# Nuclear proteome of mouse forebrain excitatory neurons, isolated by SUN1-GFP nuclear tagging [1-153 of 2149]

Nuclei were affinity-purified from the brains of mice in which CaMKIIα-Cre switches on a GFP-tagged SUN1 nuclear envelope protein, so only nuclei of forebrain excitatory neurons carry the tag. The material pools control mice with mice given pilocarpine, a muscarinic acetylcholine receptor agonist that induces prolonged seizures. The proteins were quantified by TMT labelling and mass spectrometry.

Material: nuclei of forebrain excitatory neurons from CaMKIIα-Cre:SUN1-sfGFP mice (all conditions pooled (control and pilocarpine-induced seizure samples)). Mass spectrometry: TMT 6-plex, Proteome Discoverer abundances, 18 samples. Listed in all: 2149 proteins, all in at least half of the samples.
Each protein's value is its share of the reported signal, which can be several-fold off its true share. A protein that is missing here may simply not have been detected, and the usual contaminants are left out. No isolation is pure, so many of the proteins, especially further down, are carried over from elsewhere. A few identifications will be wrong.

1. H2bc4, Histone H2B type 1-C/E/G [Q6ZWY9]	10000 ppm, annotated in: nucleus and chromosome
2. Lmnb1, Lamin-B1 [P14733]	8600 ppm, annotated in: nucleus
3. H2bc21, Histone H2B type 2-E [Q64524]	8100 ppm, annotated in: nucleus and chromosome
4. H2bu2, H2B.U histone 2 [Q9D2U9]	8100 ppm, annotated in: nucleus and chromosome
5. Lmna, Prelamin-A/C [P48678]	8100 ppm, annotated in: nucleus and nucleoplasm
6. H4c1, Histone H4 [P62806]	7400 ppm, annotated in: nucleus and chromosome
7. Prpf8, Pre-mRNA-processing-splicing factor 8 [Q99PV0]	7300 ppm, annotated in: nucleus
8. H1-4, Histone H1.4 [P43274]	6900 ppm, annotated in: nucleus and chromosome
9. Dhx9, ATP-dependent RNA helicase A [E9QNN1]	6900 ppm
10. Ranbp2, E3 SUMO-protein ligase RanBP2 [Q9ERU9]	6800 ppm, annotated in: nucleus and nuclear pore complex
11. Snrnp200, U5 small nuclear ribonucleoprotein 200 kDa helicase [Q6P4T2]	6400 ppm, annotated in: nucleus
12. Syne1, Nesprin-1 [Q6ZWR6]	6300 ppm, annotated in: nucleus and cytoplasm
13. Hnrnpu, Putative uncharacterized protein [Q3TWN5]	6100 ppm
14. Hist1h1d, H15 domain-containing protein [Q3U292]	6100 ppm
15. Lmnb2, Lamin-B2 [A0A0R4J0Q5]	5900 ppm
16. H2A, Histone H2A [Q64426]	5800 ppm
17. Hist1h2ab, Histone H2A type 1 [P22752]	5700 ppm
18. Hist1h2aa, Histone H2A [Q8CGP4]	5600 ppm
19. Rbmxl1, RNA binding motif protein, X-linked-like-1 [Q91VM5]	5500 ppm, annotated in: nucleus
20. Numa1, Nuclear mitotic apparatus protein 1 [E9Q7G0]	5400 ppm, annotated in: nucleus and nucleoplasm
21. Hnrnpl, Heterogeneous nuclear ribonucleoprotein L [G5E924]	5400 ppm
22. H1-2, Histone H1.2 [P15864]	5300 ppm, annotated in: nucleus and chromosome
23. Hnrnpc, Putative uncharacterized protein [Q3U6P5]	5300 ppm
24. Hnrnpr, Heterogeneous nuclear ribonucleoprotein Q [Q3U8W9]	5300 ppm
25. Top2b, DNA topoisomerase 2-beta [Q64511]	5200 ppm, annotated in: nucleus and nucleolus
26. Psip1, PC4 and SFRS1-interacting protein [Q99JF8]	5200 ppm, annotated in: nucleus
27. H2ax, Histone H2AX [P27661]	5100 ppm, annotated in: nucleus and chromosome
28. Ddx5, Putative uncharacterized protein [Q3V0Z8]	5000 ppm
29. Rbmx, RNA-binding motif protein, X chromosome [Q9WV02]	5000 ppm, annotated in: nucleus
30. Hp1bp3, Heterochromatin protein 1-binding protein 3 [Q3TEA8]	4700 ppm, annotated in: nucleus and chromosome
31. Srrm2, Serine/arginine repetitive matrix protein 2 [Q8BTI8]	4600 ppm, annotated in: nucleus
32. Sf3b1, Splicing factor 3B subunit 1 [G5E866]	4600 ppm
33. Q61667, Histone H4	4600 ppm
34. Atrx, Transcriptional regulator ATRX [Q61687]	4500 ppm, annotated in: nucleus and chromosome
35. Ncl, Nucleolin [P09405]	4500 ppm, annotated in: nucleus and nucleolus
36. Thrap3, Thyroid hormone receptor-associated protein 3 [Q569Z6]	4400 ppm, annotated in: nucleus and nucleoplasm
37. H3-3a, Histone H3.3 [P84244]	4400 ppm, annotated in: nucleus and chromosome
38. Hnrnpa3, Putative uncharacterized protein [Q3UZG3]	4300 ppm
39. Ilf3, Interleukin enhancer-binding factor 3 [Q9Z1X4]	4200 ppm, annotated in: nucleus and nucleolus
40. H3c1, Histone H3.1 [P68433]	4100 ppm, annotated in: nucleus and chromosome
41. Zfp638, Zinc finger protein 638 [A0A0N4SV80]	4100 ppm
42. Bclaf1, Bcl-2-associated transcription factor 1 [Q8K019]	3900 ppm, annotated in: cytoplasm and nucleus
43. Mecp2, Methyl-CpG-binding protein 2 [Q9Z2D6]	3800 ppm, annotated in: nucleus
44. Hist1h1b, Hist1h1b protein [Q1WWK3]	3800 ppm
45. Npm1, Nucleophosmin [Q61937]	3800 ppm, annotated in: nucleus and nucleolus
46. Chd4, MKIAA4075 protein [Q5DTP7]	3700 ppm
47. Sf3b3, Splicing factor 3B subunit 3 [Q921M3]	3700 ppm, annotated in: nucleus
48. Zfr, Zinc finger RNA-binding protein [O88532]	3600 ppm, annotated in: nucleus and cytoplasm
49. Matr3, MCG121979, isoform CRA_c [Q6ZQ61]	3500 ppm
50. Srsf1, Serine/arginine-rich-splicing factor 1 [H7BX95]	3500 ppm
51. Syncrip, Heterogeneous nuclear ribonucleoprotein Q [Q7TMK9]	3500 ppm, annotated in: nucleus and nucleoplasm
52. Top1, DNA topoisomerase 1 [Q04750]	3500 ppm, annotated in: nucleus and nucleolus
53. Sf3b2, Splicing factor 3B subunit 2 [Q3UJB0]	3500 ppm, annotated in: nucleus
54. Hspa8, Heat shock cognate 71 kDa protein [P63017]	3400 ppm, annotated in: cytoplasm and melanosome
55. Sugp2, SURP and G-patch domain-containing protein 2 [Q8CH09]	3400 ppm, annotated in: nucleus
56. Smarcc2, Putative uncharacterized protein [Q3UID0]	3400 ppm
57. Smchd1, Structural maintenance of chromosomes flexible hinge domain-containing protein 1 [Q6P5D8]	3300 ppm, annotated in: chromosome
58. Ddx17, DEAD (Asp-Glu-Ala-Asp) box polypeptide 17, isoform CRA_a [Q3U741]	3300 ppm
59. Tcof1, Treacle protein [H3BL37]	3300 ppm
60. Acin1, Apoptotic chromatin condensation inducer in the nucleus [Q9JIX8]	3300 ppm, annotated in: nucleus and nucleoplasm
61. Sf3a1, Splicing factor 3A subunit 1 [Q8K4Z5]	3200 ppm, annotated in: nucleus
62. Hnrnpd, Heterogeneous nuclear ribonucleoprotein D0 [Q60668]	3100 ppm, annotated in: nucleus and cytoplasm
63. Macroh2a1, Core histone macro-H2A.1 [Q9QZQ8]	3000 ppm, annotated in: nucleus and chromosome
64. Ddx46, Probable ATP-dependent RNA helicase DDX46 [Q569Z5]	3000 ppm, annotated in: nucleus and cajal body
65. H2ac21, Histone H2A type 2-B [Q64522]	3000 ppm, annotated in: nucleus and chromosome
66. Hnrnpm, Heterogeneous nuclear ribonucleoprotein M [Q9D0E1]	3000 ppm, annotated in: nucleus
67. Prpf6, Pre-mRNA-processing factor 6 [Q91YR7]	2900 ppm, annotated in: nucleus and nucleoplasm
68. Smc1a, Structural maintenance of chromosomes protein 1A [Q9CU62]	2900 ppm, annotated in: nucleus and chromosome
69. Eftud2, MKIAA0031 protein [Q6A0E3]	2900 ppm
70. Macroh2a2, Core histone macro-H2A.2 [Q8CCK0]	2800 ppm, annotated in: nucleus and chromosome
71. Ddx23, DEAD (Asp-Glu-Ala-Asp) box polypeptide 23 [D3Z0M9]	2800 ppm
72. Raly, RNA-binding protein Raly [Q64012]	2800 ppm, annotated in: nucleus
73. Tp53bp1, TP53-binding protein 1 [P70399]	2800 ppm, annotated in: nucleus and chromosome
74. Srsf3, Serine/arginine-rich splicing factor 3 [P84104]	2800 ppm, annotated in: nucleus and cytoplasm
75. Son, Protein SON [H9KV00]	2700 ppm
76. Hnrnpk, Heterogeneous nuclear ribonucleoprotein K [B2M1R6]	2700 ppm
77. H1-0, Histone H1.0 [P10922]	2700 ppm, annotated in: nucleus and chromosome
78. Smarca2, Probable global transcription activator SNF2L2 [H3BLH0]	2700 ppm
79. Smarca4, Transcription activator BRG1 [A0A0R4J170]	2600 ppm
80. Strbp, Spermatid perinuclear RNA-binding protein [Q91WM1]	2500 ppm, annotated in: cytoplasm and cytoskeleton
81. Mta1, Metastasis-associated protein MTA1 isoform 11 [M1VHG6]	2500 ppm
82. Hnrnpa1, Heterogeneous nuclear ribonucleoprotein A1 [Q5EBP8]	2500 ppm
83. Rps27a, Ubiquitin-ribosomal protein eS31 fusion protein [P62983]	2500 ppm, annotated in: cytoplasm and nucleus
84. H2az1, Histone H2A.Z [P0C0S6]	2500 ppm, annotated in: nucleus and chromosome
85. Baz1b, Tyrosine-protein kinase BAZ1B [Q9Z277]	2500 ppm, annotated in: nucleus
86. Ssb, Lupus La protein homolog [P32067]	2500 ppm, annotated in: nucleus
87. Kxd1, KxDL motif-containing protein 1 [E9QNP0]	2400 ppm
88. Gm1821, Ubiquitin-like domain-containing protein [Q8C2K3]	2400 ppm
89. Rbbp6, E3 ubiquitin-protein ligase RBBP6 [P97868]	2400 ppm, annotated in: nucleus and nucleolus
90. Nolc1, Nucleolar and coiled-body phosphoprotein 1 [E9Q5C9]	2400 ppm, annotated in: nucleus and nucleolus
91. Ubtf, Nucleolar transcription factor 1 [A2AWT5]	2400 ppm
92. Smarca5, SWI/SNF-related matrix-associated actin-dependent regulator of chromatin subfamily A member 5 [Q91ZW3]	2400 ppm, annotated in: nucleus and chromosome
93. Chd5, Chromodomain-helicase-DNA-binding protein 5 [A2A8L1]	2400 ppm, annotated in: nucleus and chromosome
94. Hnrnpul2, Heterogeneous nuclear ribonucleoprotein U-like protein 2 [Q00PI9]	2400 ppm, annotated in: nucleus
95. Smc3, Structural maintenance of chromosomes protein 3 [Q9CW03]	2400 ppm, annotated in: nucleus and chromosome
96. Rbm25, RNA-binding protein 25 [B2RY56]	2300 ppm, annotated in: nucleus and cytoplasm
97. Trrap, Transformation/transcription domain-associated protein [A0A1D5RLL4]	2300 ppm
98. Prpf40a, Pre-mRNA-processing factor 40 homolog A [Q9R1C7]	2300 ppm, annotated in: nucleus
99. Pnn, Pinin [Q3TUQ5]	2300 ppm
100. Hist1h2bp, Putative uncharacterized protein [Q8C622]	2300 ppm
101. Eif4a3, Eukaryotic initiation factor 4A-III [Q91VC3]	2300 ppm, annotated in: nucleus and cytoplasm
102. Hnrnpa2b1, Heterogeneous nuclear ribonucleoproteins A2/B1 [O88569]	2300 ppm, annotated in: nucleus and nucleoplasm
103. Gm5580, Predicted pseudogene 5580 [A0A0N4SVP8]	2300 ppm
104. Mybbp1a, Myb-binding protein 1A [Q7TPV4]	2200 ppm, annotated in: nucleus and nucleolus
105. Hdac2, Histone deacetylase [A0A0R4J008]	2200 ppm
106. H1-1, Histone H1.1 [P43275]	2200 ppm, annotated in: nucleus and chromosome
107. Elavl1, ELAV-like protein 1 [P70372]	2200 ppm, annotated in: cytoplasm and nucleus
108. Srsf4, Putative uncharacterized protein [Q542V3]	2200 ppm
109. Tpr, Nucleoprotein TPR [F6ZDS4]	2200 ppm, annotated in: nucleus and nuclear pore complex
110. Mta2, Metastasis-associated protein MTA2 [Q9R190]	2200 ppm, annotated in: nucleus
111. Gatad2b, Transcriptional repressor p66-beta [Q8VHR5]	2200 ppm, annotated in: nucleus and chromosome
112. Myef2, Myelin expression factor 2 [Q8C854]	2200 ppm, annotated in: nucleus
113. Arid1a, AT-rich interactive domain-containing protein 1A [E9QAQ7]	2100 ppm
114. Ylpm1, YLP motif-containing protein 1 [D3YWX2]	2100 ppm
115. Cdc5l, Cell division cycle 5-like protein [Q6A068]	2100 ppm, annotated in: nucleus and cytoplasm
116. Nop56, Nucleolar protein 56 [Q9D6Z1]	2100 ppm, annotated in: nucleus and nucleolus
117. Polr2a, DNA-directed RNA polymerase II subunit RPB1 [P08775]	2100 ppm, annotated in: nucleus and cytoplasm
118. Chd3, Chromodomain helicase DNA-binding protein 3 [B1AR17]	2000 ppm
119. Khdrbs3, KH domain-containing, RNA-binding, signal transduction-associated protein 3 [Q9R226]	2000 ppm, annotated in: nucleus
120. Sltm, SAFB-like transcription modulator [Q8CH25]	2000 ppm, annotated in: nucleus
121. Tcf20, Transcription factor 20 [Q9EPQ8]	2000 ppm, annotated in: nucleus
122. Erh, Enhancer of rudimentary homolog [P84089]	2000 ppm, annotated in: nucleus
123. Sun1, SUN domain-containing protein 1 [Q9D666]	1900 ppm, annotated in: nucleus and cytoplasmic vesicle
124. Snrpd2, Small nuclear ribonucleoprotein Sm D2 [P62317]	1900 ppm, annotated in: cytoplasm and cytosol
125. Sptan1, Spectrin alpha chain, non-erythrocytic 1 [A3KGU7]	1900 ppm
126. Ap2b1, AP-2 complex subunit beta [Q9DBG3]	1900 ppm, annotated in: cell membrane and membrane
127. Trip12, E3 ubiquitin-protein ligase TRIP12 [G5E870]	1900 ppm, annotated in: nucleus and nucleoplasm
128. Ralyl, RNA-binding Raly-like protein [Q8BTF8]	1900 ppm
129. Adnp, Activity-dependent neuroprotector homeobox protein [Q9Z103]	1900 ppm, annotated in: nucleus and chromosome
130. Hnrnpa0, Heterogeneous nuclear ribonucleoprotein A0 [Q9CX86]	1900 ppm, annotated in: nucleus
131. Zmynd8, MKIAA1125 protein [Q8CHB3]	1800 ppm
132. Sart1, U4/U6.U5 tri-snRNP-associated protein 1 [Q9Z315]	1800 ppm, annotated in: nucleus
133. Dhx15, ATP-dependent RNA helicase DHX15 [O35286]	1800 ppm, annotated in: nucleus and nucleolus
134. Hmgn2, Hmgn2 protein [Q5XK38]	1800 ppm
135. Thoc2, THO complex subunit 2 [B1AZI6]	1800 ppm, annotated in: nucleus and cytoplasm
136. Pds5b, Sister chromatid cohesion protein PDS5 homolog B [Q4VA53]	1800 ppm, annotated in: nucleus
137. Actb, Actin, cytoplasmic 1 [P60710]	1800 ppm, annotated in: cytoplasm and cytoskeleton
138. Srsf6, Serine/arginine-rich splicing factor 6 [Q3TWW8]	1800 ppm, annotated in: nucleus
139. Hnrnpab, Heterogeneous nuclear ribonucleoprotein A/B [Q99020]	1800 ppm, annotated in: nucleus and cytoplasm
140. Ilf2, Putative uncharacterized protein [Q3UXI9]	1700 ppm
141. Chd2, Chromodomain-helicase-DNA-binding protein 2 [E9PZM4]	1700 ppm, annotated in: nucleus
142. Pbrm1, Protein polybromo-1 [F8VQD1]	1700 ppm
143. Adar, Double-stranded RNA-specific adenosine deaminase [Q99MU3]	1700 ppm, annotated in: cytoplasm and nucleus
144. Hnrnpdl, Heterogeneous nuclear ribonucleoprotein D-like [D3YTQ3]	1700 ppm
145. Prpf4b, MKIAA0536 protein [C7G3P2]	1700 ppm
146. Spen, Msx2-interacting protein [A2ADB0]	1700 ppm
147. Magohb, Mago nashi protein [A0A023T778]	1700 ppm
148. Smu1, WD40 repeat-containing protein SMU1 [Q3UKJ7]	1700 ppm, annotated in: cytoplasm and nucleus
149. Sf3a3, Splicing factor 3A subunit 3 [Q9D554]	1700 ppm, annotated in: nucleus
150. Nop58, Nucleolar protein 58 [Q6DFW4]	1700 ppm, annotated in: nucleus and nucleolus
151. H2afy2, H2afy2 protein [A0PJB8]	1600 ppm
152. Snw1, SNW domain-containing protein 1 [A0A0B4J1E2]	1600 ppm
153. Elavl3, ELAV-like protein 3 [Q60900]	1600 ppm

Core histones and linker histones lead the list, together with nuclear lamina and envelope proteins (lamin B1, lamin A/C, lamin B2, nesprin-1) and the nuclear pore component RanBP2, as expected for purified nuclei. Spliceosome components such as Prpf8, Snrnp200 and Sf3b1, along with many hnRNPs, are also prominent. MeCP2 ranks high, consistent with its abundance in neuronal chromatin. Myelin basic protein, a myelin protein of oligodendrocytes, is also among the most abundant proteins and outranks neuron-specific proteins, so the preparation carries over myelin and is not purely neuronal nuclei.